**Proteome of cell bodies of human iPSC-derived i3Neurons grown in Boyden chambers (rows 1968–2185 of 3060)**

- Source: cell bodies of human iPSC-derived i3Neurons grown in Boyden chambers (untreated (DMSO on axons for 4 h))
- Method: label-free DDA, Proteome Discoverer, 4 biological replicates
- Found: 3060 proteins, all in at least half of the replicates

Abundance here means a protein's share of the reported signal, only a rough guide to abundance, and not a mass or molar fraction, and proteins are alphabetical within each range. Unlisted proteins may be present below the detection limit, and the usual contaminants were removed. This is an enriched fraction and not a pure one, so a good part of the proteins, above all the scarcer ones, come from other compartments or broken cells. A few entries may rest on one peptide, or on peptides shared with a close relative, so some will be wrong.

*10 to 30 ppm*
ACO1 (Cytoplasmic aconitate hydratase); ACOX1 (Peroxisomal acyl-coenzyme A oxidase 1); ACTBL2 (Beta-actin-like protein 2); ACTL6B (Actin-like protein 6B); ACTR3B (Actin-related protein 3B); AGO2 (Protein argonaute-2); AGPAT1 (1-acyl-sn-glycerol-3-phosphate acyltransferase alpha); AGPAT5 (1-acyl-sn-glycerol-3-phosphate acyltransferase epsilon); AGRN (Agrin); AK5 (Adenylate kinase isoenzyme 5); AMPD2 (AMP deaminase 2); AP3B1 (AP-3 complex subunit beta-1).
APBA1 (Amyloid-beta A4 precursor protein-binding family A member 1); APLP2 (Amyloid beta precursor like protein 2); ARG2 (Arginase-2, mitochondrial); ARMC6 (Armadillo repeat-containing protein 6); ARMT1 (Damage-control phosphatase ARMT1); ARPC5L (Actin-related protein 2/3 complex subunit 5-like protein); ATP2B3 (Plasma membrane calcium-transporting ATPase 3); ATP6V1G1 (V-type proton ATPase subunit G 1); AUH (Methylglutaconyl-CoA hydratase, mitochondrial); BLVRA (Biliverdin reductase A); BTBD17 (BTB/POZ domain-containing protein 17); BTF3L4 (Transcription factor BTF3 homolog 4).
CAD (Multifunctional protein CAD); CAMK2B (Calcium/calmodulin-dependent protein kinase type II subunit beta); CARS2 (Probable cysteine--tRNA ligase, mitochondrial); CD81 (CD81 antigen); CHCHD6 (MICOS complex subunit MIC25); CHMP2A (Charged multivesicular body protein 2a); CLGN (Calmegin); CLUH (Clustered mitochondria protein homolog); COPS8 (COP9 signalosome complex subunit 8); COPZ1 (Coatomer subunit zeta-1); COX17 (Cytochrome c oxidase copper chaperone); COX6A1 (Cytochrome c oxidase subunit 6A1, mitochondrial).
COX7A2L (Cytochrome c oxidase subunit 7A2-like, mitochondrial); CRACD (Capping protein-inhibiting regulator of actin dynamics); CSTF1 (Cleavage stimulation factor subunit 1); CTNNA1 (Catenin alpha-1); CTNNBL1 (Beta-catenin-like protein 1); DAP3 (Small ribosomal subunit protein mS29); DCAF7 (DDB1- and CUL4-associated factor 7); DDX23 (Probable ATP-dependent RNA helicase DDX23); DENR (Density-regulated protein); DHTKD1 (2-oxoadipate dehydrogenase complex component E1); DIRAS1 (GTP-binding protein Di-Ras1); DNAH8 (Dynein axonemal heavy chain 8).
DNMT3A (DNA (cytosine-5)-methyltransferase 3A); DOCK3 (Dedicator of cytokinesis protein 3); DPM3 (Dolichol-phosphate mannosyltransferase subunit 3); EFR3B (Protein EFR3 homolog B); EIF2B4 (Translation initiation factor eIF2B subunit delta); EIF3K (Eukaryotic translation initiation factor 3 subunit K); EIF4G3 (Eukaryotic translation initiation factor 4 gamma 3); EMC2 (ER membrane protein complex subunit 2); ENPP4 (Bis(5'-adenosyl)-triphosphatase ENPP4); ERAP1 (Endoplasmic reticulum aminopeptidase 1); FGD4 (FYVE, RhoGEF and PH domain-containing protein 4); FLAD1 (FAD synthase).
FTL (Ferritin light chain); FXR2 (RNA-binding protein FXR2); GABBR1 (Gamma-aminobutyric acid type B receptor subunit 1); GAR1 (H/ACA ribonucleoprotein complex subunit 1); GATD1 (Glutamine amidotransferase-like class 1 domain-containing protein 1); GLYR1 (Cytokine-like nuclear factor N-PAC); GNL1 (Guanine nucleotide-binding protein-like 1); GOLGA3 (Golgin subfamily A member 3); GORASP2 (Golgi reassembly-stacking protein 2); GPR50 (Melatonin-related receptor); GPX1 (Glutathione peroxidase 1); GRIPAP1 (GRIP1-associated protein 1).
GSN (Gelsolin); HEXA (Beta-hexosaminidase subunit alpha); HIGD1A (HIG1 domain family member 1A, mitochondrial); HOOK3 (Protein Hook homolog 3); HSPBP1 (Hsp70-binding protein 1); IK (Protein Red); INTS3 (Integrator complex subunit 3); IPO4 (Importin-4); KIFBP (KIF-binding protein); KPNA6 (Importin subunit alpha-7); LACTB (Serine beta-lactamase-like protein LACTB, mitochondrial); LDLR (Low-density lipoprotein receptor).
LIN7A (Protein lin-7 homolog A); LRP8 (Low-density lipoprotein receptor-related protein 8); M6PR (Cation-dependent mannose-6-phosphate receptor); MBLAC2 (Acyl-coenzyme A thioesterase MBLAC2); MECP2 (Methyl-CpG-binding protein 2); MFF (Mitochondrial fission factor); MFSD10 (Major facilitator superfamily domain-containing protein 10); MICOS10 (MICOS complex subunit MIC10); MON2 (Protein MON2 homolog); MRPL44 (Large ribosomal subunit protein mL44); MRPS34 (Small ribosomal subunit protein mS34); MSH6 (DNA mismatch repair protein Msh6).
MT-CO1 (Cytochrome c oxidase subunit 1); MTA1 (Metastasis-associated protein MTA1); MTA2 (Metastasis-associated protein MTA2); MTAP (S-methyl-5'-thioadenosine phosphorylase); MTMR9 (Myotubularin-related protein 9); MTOR (Serine/threonine-protein kinase mTOR); MYO9A (Unconventional myosin-IXa); NADSYN1 (Glutamine-dependent NAD(+) synthetase); NCOA5 (Nuclear receptor coactivator 5); NDUFB1 (NADH dehydrogenase [ubiquinone] 1 beta subcomplex subunit 1); NDUFS4 (NADH dehydrogenase [ubiquinone] iron-sulfur protein 4, mitochondrial); NIT2 (Omega-amidase NIT2).
NOL4 (Nucleolar protein 4); NRAS (GTPase NRas); NTRK2 (BDNF/NT-3 growth factors receptor); NUDT10 (Diphosphoinositol polyphosphate phosphohydrolase 3-alpha); NUDT16 (U8 snoRNA-decapping enzyme); NUP43 (Nucleoporin Nup43); NUP62 (Nuclear pore glycoprotein p62); OCRL (Inositol polyphosphate 5-phosphatase OCRL); OPTN (Optineurin); PACS1 (Phosphofurin acidic cluster sorting protein 1); PALS2 (Protein PALS2); PDAP1 (28 kDa heat- and acid-stable phosphoprotein).
PDS5B (Sister chromatid cohesion protein PDS5 homolog B); PITPNC1 (Cytoplasmic phosphatidylinositol transfer protein 1); PLCD4 (1-phosphatidylinositol 4,5-bisphosphate phosphodiesterase delta-4); PLXNB1 (Plexin-B1); PNPT1 (Polyribonucleotide nucleotidyltransferase 1, mitochondrial); POLR2E (DNA-directed RNA polymerases I, II, and III subunit RPABC1); PPCS (Phosphopantothenate--cysteine ligase); PPFIA3 (Liprin-alpha-3); PPOX (Protoporphyrinogen oxidase); PPP1R9B (Neurabin-2); PPP2R5B (Serine/threonine-protein phosphatase 2A 56 kDa regulatory subunit beta isoform); PPP3R1 (Calcineurin subunit B type 1).
PPP6C (Serine/threonine-protein phosphatase 6 catalytic subunit); PRKAA1 (5'-AMP-activated protein kinase catalytic subunit alpha-1); PRKCI (Protein kinase C iota type); PSMF1 (Proteasome inhibitor PI31 subunit); PTPN23 (Tyrosine-protein phosphatase non-receptor type 23); PTPN9 (Tyrosine-protein phosphatase non-receptor type 9); PUM1 (Pumilio homolog 1); RAB9B (Ras-related protein Rab-9B); RAD50 (DNA repair protein RAD50); RANBP3 (Ran-binding protein 3); RAP1GAP2 (Rap1 GTPase-activating protein 2); RBBP7 (Histone-binding protein RBBP7).
RBFOX2 (RNA binding protein fox-1 homolog 2); RELCH (RAB11-binding protein RELCH); RMDN1 (Regulator of microtubule dynamics protein 1); RNF40 (E3 ubiquitin-protein ligase BRE1B); RNPEP (Aminopeptidase B); RPP30 (Ribonuclease P protein subunit p30); RRAS2 (Ras-related protein R-Ras2); RUFY2 (RUN and FYVE domain-containing protein 2); SAFB2 (Scaffold attachment factor B2); SAP18 (Histone deacetylase complex subunit SAP18); SARS2 (Serine--tRNA ligase, mitochondrial); SCRIB (Protein scribble homolog).
SDF2 (Stromal cell-derived factor 2); SDHB (Succinate dehydrogenase [ubiquinone] iron-sulfur subunit, mitochondrial); SEC23B (Protein transport protein Sec23B); SELENOI (Ethanolaminephosphotransferase 1); SERPINB6 (Serpin B6); SESTD1 (SEC14 domain and spectrin repeat-containing protein 1); SEZ6L (Seizure 6-like protein); SEZ6L2 (Seizure 6-like protein 2); SGTB (Small glutamine-rich tetratricopeptide repeat-containing protein beta); SH3BGRL2 (SH3 domain-binding glutamic acid-rich-like protein 2); SH3GL2 (Endophilin-A1); SLC1A2 (Excitatory amino acid transporter 2).
SLC25A20 (Mitochondrial carnitine/acylcarnitine carrier protein); SLC36A1 (Proton-coupled amino acid transporter 1); SLC39A6 (Zinc transporter ZIP6); SLC39A7 (Zinc transporter SLC39A7); SLC9A6 (Sodium/hydrogen exchanger 6); SMAD2 (Mothers against decapentaplegic homolog 2); SMARCAD1 (SWI/SNF-related matrix-associated actin-dependent regulator of chromatin subfamily A containing DEAD/H box 1); SMARCC1 (SWI/SNF complex subunit SMARCC1); SMARCD1 (SWI/SNF-related matrix-associated actin-dependent regulator of chromatin subfamily D member 1); SMYD3 (Histone-lysine N-methyltransferase SMYD3); SORD (Sorbitol dehydrogenase); SPNS1 (Protein spinster homolog 1).
SRP54 (Signal recognition particle subunit SRP54); SRRM1 (Serine/arginine repetitive matrix protein 1); SSBP3 (Single-stranded DNA-binding protein 3); SSR3 (Translocon-associated protein subunit gamma); STUB1 (E3 ubiquitin-protein ligase CHIP); STX1A (Syntaxin-1A); SUMF2 (Inactive C-alpha-formylglycine-generating enzyme 2); SUPT5H (Transcription elongation factor SPT5); TBCE (Tubulin-specific chaperone E); TBL3 (Transducin beta-like protein 3); TDRKH (Tudor and KH domain-containing protein); THOP1 (Thimet oligopeptidase).
THUMPD1 (THUMP domain-containing protein 1); TMEM256 (Transmembrane protein 256); TMEM65 (Transmembrane protein 65); TMX3 (Protein disulfide-isomerase TMX3); TOMM20 (Mitochondrial import receptor subunit TOM20 homolog); TRIM71 (E3 ubiquitin-protein ligase TRIM71); TSG101 (Tumor susceptibility gene 101 protein); TSNAX (Translin-associated protein X); UBE4B (Ubiquitin conjugation factor E4 B); UBQLN4 (Ubiquilin-4); UBR1 (E3 ubiquitin-protein ligase UBR1); UBXN7 (UBX domain-containing protein 7).
UFM1 (Ubiquitin-fold modifier 1); UGDH (UDP-glucose 6-dehydrogenase); UMPS (Uridine 5'-monophosphate synthase); UQCRB (Cytochrome b-c1 complex subunit 7); USP11 (Ubiquitin carboxyl-terminal hydrolase 11); USP15 (Ubiquitin carboxyl-terminal hydrolase 15); VCPIP1 (Deubiquitinating protein VCPIP1); VPS11 (Vacuolar protein sorting-associated protein 11 homolog); VPS33A (Vacuolar protein sorting-associated protein 33A); VPS33B (Vacuolar protein sorting-associated protein 33B); VPS53 (Vacuolar protein sorting-associated protein 53 homolog); WDFY1 (WD repeat and FYVE domain-containing protein 1).
WDFY3 (WD repeat and FYVE domain-containing protein 3); ZFR (Zinc finger RNA-binding protein).